Chlamydomonas reinhardtii PRPL27, Chloroplast ribosomal protein L27___(1 of 2) K02899 - large subunit ribosomal protein L27 (RP-L27, MRPL27, rpmA)

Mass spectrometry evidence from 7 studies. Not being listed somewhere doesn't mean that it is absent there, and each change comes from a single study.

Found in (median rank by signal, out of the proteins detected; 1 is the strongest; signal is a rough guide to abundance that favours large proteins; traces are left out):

  cultured cells  #660 of 2400 (6 studies, 270 to 1100)

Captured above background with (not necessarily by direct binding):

  HA-tagged uL5 pull-down (chloramphenicol) vs untagged control pull-down — anti-HA pull-downs from Chlamydomonas reinhardtii cells — 17× (n=3)
  HA-tagged uS3 pull-down (chloramphenicol) vs wild-type untagged control pull-down — anti-HA pull-downs from Chlamydomonas reinhardtii cells — quantified only in uS3 chloramphenicol (n=3)